# Drosophila melanogaster dgt3 (Augmin complex subunit dgt3)

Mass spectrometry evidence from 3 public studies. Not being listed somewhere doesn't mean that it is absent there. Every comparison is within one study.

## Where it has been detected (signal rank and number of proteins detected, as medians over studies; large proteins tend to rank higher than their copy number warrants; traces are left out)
- preblastoderm embryo extract	#1100 of 2500 (1 study)
- S2R+ cells	#2200 of 4200 (1 study)

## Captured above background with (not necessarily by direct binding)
- detour:GFP pull-down vs GFP alone — anti-GFP pull-downs from Drosophila S2 cells vs anti-GFP pull-downs from Drosophila S2 cells expressing GFP — quantified only in detour:GFP (n=3)